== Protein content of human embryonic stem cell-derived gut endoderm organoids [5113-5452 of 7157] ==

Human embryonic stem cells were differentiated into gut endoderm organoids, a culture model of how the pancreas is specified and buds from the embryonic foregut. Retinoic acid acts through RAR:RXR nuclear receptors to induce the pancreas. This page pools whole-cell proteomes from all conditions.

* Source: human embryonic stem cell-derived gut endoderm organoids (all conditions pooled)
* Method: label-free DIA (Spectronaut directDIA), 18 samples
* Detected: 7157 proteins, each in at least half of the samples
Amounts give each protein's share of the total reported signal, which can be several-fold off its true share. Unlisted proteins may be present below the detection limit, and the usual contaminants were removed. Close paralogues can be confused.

Proton-activated chloride channel (PACC1): 8.5 ppm; Microtubule-associated tyrosine carboxypeptidase 1 (MATCAP1): 8.5 ppm, seen in 15 of 18; DDB1- and CUL4-associated factor 11 (DCAF11): 8.5 ppm; Threonine--tRNA ligase, mitochondrial (TARS2): 8.5 ppm; Junctional adhesion molecule C (JAM3): 8.5 ppm, seen in 17 of 18; Sarcolemmal membrane-associated protein (SLMAP): 8.5 ppm; Diphthine methyl ester synthase (DPH5): 8.5 ppm; Folylpolyglutamate synthase, mitochondrial (FPGS): 8.5 ppm; Caspase-9 (CASP9): 8.5 ppm, seen in 17 of 18; Cell division cycle-associated 7-like protein (CDCA7L): 8.5 ppm; Guanine nucleotide-binding protein subunit alpha-12 (GNA12): 8.5 ppm; Kinetochore protein Nuf2 (NUF2): 8.5 ppm; Transcription factor SOX-4 (SOX4): 8.5 ppm; Lysine-specific demethylase RSBN1L (RSBN1L): 8.5 ppm; Alpha-globin transcription factor CP2 (TFCP2): 8.5 ppm; Trafficking protein particle complex subunit 2-like protein (TRAPPC2L): 8.5 ppm; Melanoma-associated antigen D1 (MAGED1): 8.5 ppm; Zinc finger protein 691 (ZNF691): 8.5 ppm; GPN-loop GTPase 3 (GPN3): 8.5 ppm, seen in 17 of 18; Gephyrin (GPHN): 8.5 ppm; Guanine nucleotide-binding protein G(I)/G(S)/G(O) subunit gamma-5 (GNG5): 8.5 ppm; Dickkopf-related protein 3 (DKK3): 8.5 ppm, seen in 17 of 18; Constitutive coactivator of peroxisome proliferator-activated receptor gamma (FAM120B): 8.5 ppm.
Mediator of RNA polymerase II transcription subunit 22 (MED22): 8.5 ppm; GRAM domain-containing protein 4 (GRAMD4): 8.5 ppm, seen in 16 of 18; Kinesin-like protein KIF18B (KIF18B): 8.5 ppm, seen in 17 of 18; Acyl-CoA-binding domain-containing protein 7 (ACBD7): 8.5 ppm, seen in 17 of 18; Protein transport protein Sec24D (SEC24D): 8.5 ppm; Selenide, water dikinase 2 (SEPHS2): 8.5 ppm, seen in 17 of 18; Type II inositol 1,4,5-trisphosphate 5-phosphatase (INPP5B): 8.5 ppm; Kelch repeat and BTB domain-containing protein 4 (KBTBD4): 8.5 ppm; Inhibitor of growth protein 3 (ING3): 8.5 ppm; Ephrin type-B receptor 3 (EPHB3): 8.4 ppm; Threonine synthase-like 1 (THNSL1): 8.4 ppm; Intraflagellar transport protein 46 homolog (IFT46): 8.4 ppm, seen in 17 of 18; DNA topoisomerase 2-binding protein 1 (TOPBP1): 8.4 ppm; Calcium load-activated calcium channel (TMCO1): 8.4 ppm; Zinc finger protein 423 (ZNF423): 8.4 ppm; Acyl-CoA-binding domain-containing protein 5 (ACBD5): 8.4 ppm; Stromal cell-derived factor 2-like protein 1 (SDF2L1): 8.4 ppm; Death domain-associated protein 6 (DAXX): 8.4 ppm; Selenoprotein M (SELENOM): 8.4 ppm, seen in 17 of 18; Tudor domain-containing protein 7 (TDRD7): 8.4 ppm; StAR-related lipid transfer protein 7, mitochondrial (STARD7): 8.4 ppm; Lysosomal cobalamin transporter ABCD4 (ABCD4): 8.4 ppm, seen in 17 of 18; Intraflagellar transport protein 140 homolog (IFT140): 8.4 ppm.
E3 SUMO-protein ligase PIAS3 (PIAS3): 8.4 ppm, seen in 17 of 18; Biogenesis of lysosome-related organelles complex 1 subunit 1 (BLOC1S1): 8.4 ppm; ATPase family AAA domain-containing protein 2 (ATAD2): 8.4 ppm; Protein FAM76B (FAM76B): 8.4 ppm; 4-aminobutyrate aminotransferase, mitochondrial (ABAT): 8.4 ppm; HSPB1-associated protein 1 (HSPBAP1): 8.4 ppm; von Willebrand factor A domain-containing protein 1 (VWA1): 8.4 ppm; Focadhesin (FOCAD): 8.4 ppm; Glycylpeptide N-tetradecanoyltransferase 2 (NMT2): 8.4 ppm, seen in 16 of 18; HAUS augmin-like complex subunit 3 (HAUS3): 8.4 ppm; Protein kinase C and casein kinase substrate in neurons protein 1 (PACSIN1): 8.4 ppm; RB1-inducible coiled-coil protein 1 (RB1CC1): 8.4 ppm; Sickle tail protein homolog (KIAA1217): 8.4 ppm; Creatine kinase U-type, mitochondrial (CKMT1A): 8.4 ppm; Putative monooxygenase p33MONOX (KIAA1191): 8.4 ppm; GTPase Era, mitochondrial (ERAL1): 8.4 ppm; Condensin-2 complex subunit D3 (NCAPD3): 8.4 ppm; Protoporphyrinogen oxidase (PPOX): 8.3 ppm; Zinc finger protein 8 (ZNF8): 8.3 ppm; Band 4.1-like protein 5 (EPB41L5): 8.3 ppm; Zinc finger protein 460 (ZNF460): 8.3 ppm; Selenoprotein N (SELENON): 8.3 ppm; Serine/threonine-protein kinase 17A (STK17A): 8.3 ppm.
ER membrane protein complex subunit 3 (EMC3): 8.3 ppm; Eukaryotic translation initiation factor 2D (EIF2D): 8.3 ppm; KICSTOR complex protein ITFG2 (ITFG2): 8.3 ppm; GRIP and coiled-coil domain-containing protein 2 (GCC2): 8.3 ppm; Calpain-7 (CAPN7): 8.3 ppm; Ceramide synthase 1 (CERS1): 8.3 ppm; Glycosyltransferase 8 domain-containing protein 1 (GLT8D1): 8.3 ppm; TBC1 domain family member 4 (TBC1D4): 8.3 ppm; Spindle assembly abnormal protein 6 homolog (SASS6): 8.3 ppm, seen in 17 of 18; UPF0606 protein KIAA1549 (KIAA1549): 8.3 ppm; Cerberus (CER1): 8.3 ppm; Gem-associated protein 7 (GEMIN7): 8.3 ppm; Isoform of Q7M4L6, SH2 domain-containing adapter protein F (SHF): 8.3 ppm; Insulin-like growth factor-binding protein 4 (IGFBP4): 8.3 ppm; Membrane cofactor protein (CD46): 8.3 ppm; Eukaryotic translation initiation factor 4E type 2 (EIF4E2): 8.3 ppm; Scavenger receptor class B member 1 (SCARB1): 8.3 ppm, seen in 17 of 18; Serine/threonine-protein phosphatase 6 regulatory subunit 2 (PPP6R2): 8.3 ppm; Probable inactive tRNA-specific adenosine deaminase-like protein 3 (ADAT3): 8.3 ppm; Proteasome assembly chaperone 1 (PSMG1): 8.3 ppm; Calsyntenin-3 (CLSTN3): 8.3 ppm; RAD50-interacting protein 1 (RINT1): 8.3 ppm; 3'(2'),5'-bisphosphate nucleotidase 1 (BPNT1): 8.3 ppm.
tRNA dimethylallyltransferase (TRIT1): 8.3 ppm; Sodium/hydrogen exchanger 8 (SLC9A8): 8.3 ppm; E3 ubiquitin-protein ligase ZNF598 (ZNF598): 8.3 ppm; Tumor-associated calcium signal transducer 2 (TACSTD2): 8.3 ppm; Calcium-independent phospholipase A2-gamma (PNPLA8): 8.3 ppm, seen in 17 of 18; Paralemmin-3 (PALM3): 8.3 ppm; Transcriptional regulator Kaiso (ZBTB33): 8.2 ppm; Constitutive coactivator of PPAR-gamma-like protein 2 (FAM120C): 8.2 ppm, seen in 17 of 18; Dynactin subunit 6 (DCTN6): 8.2 ppm; Perilipin-2 (PLIN2): 8.2 ppm; Ras-responsive element-binding protein 1 (RREB1): 8.2 ppm; Isocitrate dehydrogenase [NAD] subunit gamma, mitochondrial (IDH3G): 8.2 ppm, seen in 17 of 18; Transcription factor E2F6 (E2F6): 8.2 ppm; Tectonic-3 (TCTN3): 8.2 ppm; Tripartite motif-containing protein 3 (TRIM3): 8.2 ppm; Zinc finger protein 564 (ZNF564): 8.2 ppm; Peroxisomal membrane protein 11B (PEX11B): 8.2 ppm; Solute carrier family 35 member F6 (SLC35F6): 8.2 ppm; Serine/Arginine-related protein 53 (RSRC1): 8.2 ppm; E3 ubiquitin-protein ligase RNF138 (RNF138): 8.2 ppm; 2-phosphoxylose phosphatase 1 (PXYLP1): 8.2 ppm; Protein FAM83B (FAM83B): 8.2 ppm; Polycystin-2 (PKD2): 8.2 ppm.
Zinc finger protein 101 (ZNF101): 8.2 ppm; Ethanolamine kinase 1 (ETNK1): 8.2 ppm, seen in 17 of 18; Bax inhibitor 1 (TMBIM6): 8.2 ppm; Methionine-R-sulfoxide reductase B2, mitochondrial (MSRB2): 8.2 ppm; CLK4-associating serine/arginine rich protein (CLASRP): 8.2 ppm, seen in 14 of 18; Protein MTSS 1 (MTSS1): 8.2 ppm; TSC22 domain family protein 2 (TSC22D2): 8.2 ppm; Sorting nexin-16 (SNX16): 8.2 ppm; TNF receptor-associated factor 4 (TRAF4): 8.2 ppm; Neuron navigator 1 (NAV1): 8.1 ppm; Cationic amino acid transporter 2 (SLC7A2): 8.1 ppm; Nuclear protein AMMECR1 (AMMECR1): 8.1 ppm; Lysyl oxidase homolog 1 (LOXL1): 8.1 ppm, seen in 14 of 18; DNA repair and recombination protein RAD54-like (RAD54L): 8.1 ppm; Factor VII-activating protease (HABP2): 8.1 ppm; Uncharacterized protein C15orf39 (C15orf39): 8.1 ppm; Endoplasmic reticulum aminopeptidase 1 (ERAP1): 8.1 ppm; Protein GREB1 (GREB1): 8.1 ppm; Nonsense-mediated mRNA decay factor SMG5 (SMG5): 8.1 ppm; Zinc finger protein 114 (ZNF114): 8.1 ppm, seen in 17 of 18; Microtubule cross-linking factor 2 (MTCL2): 8.1 ppm; Rhomboid-related protein 4 (RHBDD1): 8.1 ppm, seen in 17 of 18; Protein FAM117B (FAM117B): 8.1 ppm.
Kinesin-like protein KIF14 (KIF14): 8.1 ppm; ORM1-like protein 3 (ORMDL3): 8.1 ppm; Maestro heat-like repeat-containing protein family member 1 (MROH1): 8.1 ppm; SIN3-HDAC complex-associated factor (SINHCAF): 8.1 ppm; A disintegrin and metalloproteinase with thrombospondin motifs 19 (ADAMTS19): 8.1 ppm; Serine/threonine-protein phosphatase 2B catalytic subunit beta isoform (PPP3CB): 8.1 ppm; Biogenesis of lysosome-related organelles complex 1 subunit 2 (BLOC1S2): 8.1 ppm; Leucine-rich repeat-containing protein 1 (LRRC1): 8.1 ppm; Telomeric repeat-binding factor 2 (TERF2): 8.1 ppm; Tubulin-specific chaperone cofactor E-like protein (TBCEL): 8.1 ppm; Small ribosomal subunit protein uS17m (MRPS17): 8 ppm; 5-cytosine rRNA methyltransferase NSUN4 (NSUN4): 8 ppm; Clusterin (CLU): 8 ppm; Son of sevenless homolog 1 (SOS1): 8 ppm; Protein argonaute-3 (AGO3): 8 ppm; Actin-binding protein WASF1 (WASF1): 8 ppm; Neurobeachin-like protein 2 (NBEAL2): 8 ppm; DNA polymerase epsilon subunit 4 (POLE4): 8 ppm; Guanine nucleotide-binding protein subunit beta-like protein 1 (GNB1L): 8 ppm; Zinc finger and SCAN domain-containing protein 25 (ZSCAN25): 8 ppm; TBC1 domain family member 23 (TBC1D23): 8 ppm; COMM domain-containing protein 7 (COMMD7): 8 ppm; Ligand-dependent corepressor (LCOR): 8 ppm.
Transmembrane protein 132A (TMEM132A): 8 ppm; Checkpoint protein HUS1 (HUS1): 8 ppm; 55 kDa erythrocyte membrane protein (MPP1): 8 ppm; SAC3 domain-containing protein 1 (SAC3D1): 8 ppm; Probable RNA polymerase II nuclear localization protein SLC7A6OS (SLC7A6OS): 8 ppm; SLIT-ROBO Rho GTPase-activating protein 1 (SRGAP1): 8 ppm; Choline/ethanolamine kinase (CHKB): 8 ppm; Genetic suppressor element 1 (GSE1): 8 ppm; Transmembrane protein 209 (TMEM209): 8 ppm; Suppressor of tumorigenicity 14 protein (ST14): 8 ppm, seen in 17 of 18; NAD(P)H oxidoreductase RTN4IP1, mitochondrial (RTN4IP1): 8 ppm; E3 ubiquitin-protein ligase TRIM65 (TRIM65): 8 ppm; Mitochondrial dynamics protein MID49 (MIEF2): 8 ppm, seen in 11 of 18; Neurochondrin (NCDN): 8 ppm; Phospholipid phosphatase 3 (PLPP3): 8 ppm; Translation initiation factor IF-3, mitochondrial (MTIF3): 8 ppm; Spatacsin (SPG11): 7.9 ppm; Homer protein homolog 3 (HOMER3): 7.9 ppm; Isoform of Q9H098, Protein FAM107B (FAM107B): 7.9 ppm, seen in 17 of 18; NAD-dependent protein deacylase sirtuin-6 (SIRT6): 7.9 ppm; G protein-coupled receptor kinase 6 (GRK6): 7.9 ppm, seen in 17 of 18; L-fucose kinase (FCSK): 7.9 ppm; Ubiquitin carboxyl-terminal hydrolase 36 (USP36): 7.9 ppm.
Zinc finger protein 799 (ZNF799): 7.9 ppm; Protein Dr1 (DR1): 7.9 ppm; MICOS complex subunit MIC27 (APOOL): 7.9 ppm; Sideroflexin-4 (SFXN4): 7.9 ppm, seen in 17 of 18; Isoform of Q9BXS4, Transmembrane protein 59 (TMEM59): 7.9 ppm, seen in 12 of 18; C2 domain-containing protein 5 (C2CD5): 7.9 ppm; KAT8 regulatory NSL complex subunit 3 (KANSL3): 7.9 ppm; Uncharacterized protein C11orf98 (C11orf98): 7.9 ppm; Serine/threonine-protein kinase 24 (STK24): 7.9 ppm; MSL complex subunit 3 (MSL3): 7.9 ppm; Coiled-coil domain-containing protein 71L (CCDC71L): 7.9 ppm; Carnitine O-acetyltransferase (CRAT): 7.9 ppm; BAG family molecular chaperone regulator 4 (BAG4): 7.9 ppm; Small acidic protein (SMAP): 7.9 ppm, seen in 11 of 18; Isoform of Q6PJG2, Mitotic deacetylase-associated SANT domain protein (MIDEAS): 7.9 ppm, seen in 16 of 18; CCR4-NOT transcription complex subunit 6 (CNOT6): 7.9 ppm, seen in 15 of 18; Sulfiredoxin-1 (SRXN1): 7.9 ppm; Protein DGCR6L (DGCR6L): 7.9 ppm; DNA topoisomerase 3-beta-1 (TOP3B): 7.8 ppm; Calcium-dependent secretion activator 2 (CADPS2): 7.8 ppm; Unconventional myosin-XIX (MYO19): 7.8 ppm; Iron-sulfur cluster assembly factor IBA57, mitochondrial (IBA57): 7.8 ppm; Metaxin-3 (MTX3): 7.8 ppm, seen in 16 of 18.
DNA excision repair protein ERCC-6-like (ERCC6L): 7.8 ppm; Histone-lysine N-methyltransferase EZH2 (EZH2): 7.8 ppm; Transforming acidic coiled-coil-containing protein 2 (TACC2): 7.8 ppm; Mitochondrial import inner membrane translocase subunit Tim29 (TIMM29): 7.8 ppm; Integrin alpha-2 (ITGA2): 7.8 ppm; PAXIP1-associated glutamate-rich protein 1 (PAGR1): 7.8 ppm; Bridge-like lipid transfer protein family member 1 (BLTP1): 7.8 ppm; Integrator complex subunit 6-like (INTS6L): 7.8 ppm, seen in 16 of 18; SAGA-associated factor 29 (SGF29): 7.8 ppm; Beta-1,4-glucuronyltransferase 1 (B4GAT1): 7.8 ppm; Glutamate-rich protein 5 (ERICH5): 7.8 ppm; Carbohydrate sulfotransferase 13 (CHST13): 7.8 ppm; Apoptotic protease-activating factor 1 (APAF1): 7.8 ppm; Membralin (TMEM259): 7.8 ppm; RecQ-mediated genome instability protein 1 (RMI1): 7.8 ppm; Syntaxin-2 (STX2): 7.8 ppm, seen in 17 of 18; Protein WWC2 (WWC2): 7.8 ppm; Little elongation complex subunit 2 (ICE2): 7.8 ppm; RNA-binding protein Nova-1 (NOVA1): 7.8 ppm; Threonylcarbamoyl-AMP synthase (YRDC): 7.8 ppm; Zinc finger protein 696 (ZNF696): 7.8 ppm; E3 ubiquitin-protein ligase HECTD1 (HECTD1): 7.8 ppm; Bromodomain and WD repeat-containing protein 1 (BRWD1): 7.8 ppm.
Glucose-6-phosphate exchanger SLC37A4 (SLC37A4): 7.8 ppm; Malonate--CoA ligase ACSF3, mitochondrial (ACSF3): 7.8 ppm; GAS2-like protein 1 (GAS2L1): 7.8 ppm, seen in 17 of 18; Connector enhancer of kinase suppressor of ras 2 (CNKSR2): 7.8 ppm; E3 ubiquitin-protein ligase Midline-1 (MID1): 7.8 ppm; Ubiquitin carboxyl-terminal hydrolase 3 (USP3): 7.8 ppm; Cytochrome c oxidase copper chaperone (COX17): 7.8 ppm; Adipocyte enhancer-binding protein 1 (AEBP1): 7.7 ppm; Rho GTPase-activating protein 21 (ARHGAP21): 7.7 ppm; Transmembrane protein 192 (TMEM192): 7.7 ppm, seen in 16 of 18; Diacylglycerol lipase-beta (DAGLB): 7.7 ppm; Centromere protein O (CENPO): 7.7 ppm; Vacuolar protein sorting-associated protein 37A (VPS37A): 7.7 ppm; Antiviral innate immune response receptor RIG-I (RIGI): 7.7 ppm; Membrane-associated phosphatidylinositol transfer protein 1 (PITPNM1): 7.7 ppm; B-cell receptor-associated protein 29 (BCAP29): 7.7 ppm; Mis18-binding protein 1 (MIS18BP1): 7.7 ppm; Ribonuclease P protein subunit p20 (POP7): 7.7 ppm; E3 ubiquitin-protein ligase MIB1 (MIB1): 7.7 ppm; Nidogen-2 (NID2): 7.7 ppm; Tetratricopeptide repeat protein 27 (TTC27): 7.7 ppm; Ubiquinone biosynthesis protein COQ4 homolog, mitochondrial (COQ4): 7.7 ppm; Nuclear distribution protein nudE homolog 1 (NDE1): 7.7 ppm.
E3 ubiquitin-protein ligase ZNRF2 (ZNRF2): 7.7 ppm; TRAF3-interacting protein 1 (TRAF3IP1): 7.7 ppm; Sodium-dependent phosphate transporter 2 (SLC20A2): 7.7 ppm; Alpha-tocopherol transfer protein-like (TTPAL): 7.7 ppm; Inositol 1,4,5-trisphosphate receptor-interacting protein (ITPRIP): 7.7 ppm, seen in 16 of 18; Egl nine homolog 1 (EGLN1): 7.7 ppm; Oxysterol-binding protein-related protein 3 (OSBPL3): 7.7 ppm; Volume-regulated anion channel subunit LRRC8A (LRRC8A): 7.7 ppm; Arrestin domain-containing protein 1 (ARRDC1): 7.7 ppm; CDP-diacylglycerol--glycerol-3-phosphate 3-phosphatidyltransferase, mitochondrial (PGS1): 7.7 ppm; Myb/SANT-like DNA-binding domain-containing protein 2 (MSANTD2): 7.7 ppm; Protein Hook homolog 2 (HOOK2): 7.6 ppm; Leukemia inhibitory factor receptor (LIFR): 7.6 ppm; Amyloid beta precursor protein binding family B member 1 (APBB1): 7.6 ppm; Protein Niban 1 (NIBAN1): 7.6 ppm; BET1 homolog (BET1): 7.6 ppm; NHS-like protein 3 (NHSL3): 7.6 ppm; Rho GTPase-activating protein 19 (ARHGAP19): 7.6 ppm; Desumoylating isopeptidase 1 (DESI1): 7.6 ppm; CD9 antigen (CD9): 7.6 ppm, seen in 16 of 18; Isoform of Q9ULU8, Calcium-dependent secretion activator 1 (CADPS): 7.6 ppm; Mitochondrial fission regulator 2 (MTFR2): 7.6 ppm; Rap guanine nucleotide exchange factor 1 (RAPGEF1): 7.6 ppm.
RPA-interacting protein (RPAIN): 7.6 ppm; COMM domain-containing protein 9 (COMMD9): 7.6 ppm; Non-receptor tyrosine-protein kinase TNK1 (TNK1): 7.6 ppm; Serine/threonine-protein kinase Nek3 (NEK3): 7.6 ppm, seen in 17 of 18; tRNA (cytosine(72)-C(5))-methyltransferase NSUN6 (NSUN6): 7.6 ppm; Regulator of nonsense transcripts 3B (UPF3B): 7.6 ppm; DNA replication ATP-dependent helicase/nuclease DNA2 (DNA2): 7.6 ppm; Max-binding protein MNT (MNT): 7.6 ppm; Zinc finger protein 611 (ZNF611): 7.6 ppm; Sodium bicarbonate cotransporter 3 (SLC4A7): 7.6 ppm; Splicing regulator SDE2 (SDE2): 7.6 ppm, seen in 17 of 18; TBC1 domain family member 2B (TBC1D2B): 7.6 ppm; EKC/KEOPS complex subunit TPRKB (TPRKB): 7.6 ppm, seen in 17 of 18; ATPase family gene 2 protein homolog A (AFG2A): 7.6 ppm; TRAF family member-associated NF-kappa-B activator (TANK): 7.6 ppm, seen in 17 of 18; Transcription elongation factor A protein 2 (TCEA2): 7.5 ppm, seen in 13 of 18; Pseudouridine-5'-phosphatase (PUDP): 7.5 ppm; Zinc finger protein 229 (ZNF229): 7.5 ppm; Acyl-CoA-binding domain-containing protein 6 (ACBD6): 7.5 ppm; Tensin-3 (TNS3): 7.5 ppm; NADH-ubiquinone oxidoreductase chain 5 (MT-ND5): 7.5 ppm; Isobutyryl-CoA dehydrogenase, mitochondrial (ACAD8): 7.5 ppm; Mediator of RNA polymerase II transcription subunit 26 (MED26): 7.5 ppm.
Trinucleotide repeat-containing gene 6C protein (TNRC6C): 7.5 ppm; Ras GTPase-activating-like protein IQGAP2 (IQGAP2): 7.5 ppm; Zinc finger protein 670 (ZNF670): 7.5 ppm; PI-PLC X domain-containing protein 3 (PLCXD3): 7.5 ppm; Prostaglandin E synthase 2 (PTGES2): 7.5 ppm; Molybdopterin synthase catalytic subunit (MOCS2): 7.5 ppm; AP-1 complex-associated regulatory protein (AP1AR): 7.5 ppm, seen in 17 of 18; Ecto-ADP-ribosyltransferase 5 (ART5): 7.5 ppm; Coiled-coil domain-containing protein 8 (CCDC8): 7.5 ppm; Cysteine-rich protein 2 (CRIP2): 7.5 ppm; FIGNL1-interacting regulator of recombination and mitosis (FIRRM): 7.5 ppm; TATA box-binding protein-like 1 (TBPL1): 7.5 ppm; PRA1 family protein 3 (ARL6IP5): 7.5 ppm; Sodium/hydrogen exchanger 6 (SLC9A6): 7.5 ppm, seen in 17 of 18; BCL-6 corepressor-like protein 1 (BCORL1): 7.5 ppm; Nucleolar protein 8 (NOL8): 7.5 ppm; Probable splicing factor YJU2B (YJU2B): 7.5 ppm; Adhesion G-protein coupled receptor G2 (ADGRG2): 7.5 ppm, seen in 17 of 18; Polypeptide N-acetylgalactosaminyltransferase 18 (GALNT18): 7.5 ppm; [Pyruvate dehydrogenase (acetyl-transferring)] kinase isozyme 2, mitochondrial (PDK2): 7.5 ppm, seen in 17 of 18; Isoform of Q9Y227, ENTPD4 protein (ENTPD4): 7.5 ppm; Aminomethyltransferase, mitochondrial (AMT): 7.5 ppm; Cilia- and flagella-associated protein 97 (CFAP97): 7.5 ppm.
von Willebrand factor A domain-containing protein 8 (VWA8): 7.5 ppm; UDP-GlcNAc:betaGal beta-1,3-N-acetylglucosaminyltransferase 7 (B3GNT7): 7.5 ppm, seen in 16 of 18; Peptidyl-prolyl cis-trans isomerase F, mitochondrial (PPIF): 7.5 ppm; Sideroflexin-5 (SFXN5): 7.5 ppm; Cell division cycle-associated protein 2 (CDCA2): 7.4 ppm; DDB1- and CUL4-associated factor 8 (DCAF8): 7.4 ppm; EH domain-containing protein 2 (EHD2): 7.4 ppm; Cyclic GMP-AMP synthase (CGAS): 7.4 ppm; PAN2-PAN3 deadenylation complex subunit PAN3 (PAN3): 7.4 ppm; Transmembrane protein 201 (TMEM201): 7.4 ppm; Integral membrane protein 2B (ITM2B): 7.4 ppm; Zinc finger protein 618 (ZNF618): 7.4 ppm; Nuclear prelamin A recognition factor (NARF): 7.4 ppm; 1-acyl-sn-glycerol-3-phosphate acyltransferase gamma (AGPAT3): 7.4 ppm, seen in 17 of 18; Serine/threonine-protein kinase TBK1 (TBK1): 7.4 ppm; Coiled-coil domain-containing protein 141 (CCDC141): 7.4 ppm; ETS-related transcription factor Elf-2 (ELF2): 7.4 ppm; E3 ubiquitin-protein ligase MARCHF5 (MARCHF5): 7.4 ppm.